Title: Cep250 (Centrosomal protein 250), Rattus norvegicus [F1M7J7]

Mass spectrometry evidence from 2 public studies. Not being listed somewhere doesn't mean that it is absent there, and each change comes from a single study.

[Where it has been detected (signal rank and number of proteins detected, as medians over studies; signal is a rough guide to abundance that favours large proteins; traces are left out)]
* primitive heart tube	#1700 of 7100 (1 study)
* heart primordium	#2200 of 7200 (1 study)
* frontal cortex	#3900 of 6700 (1 study)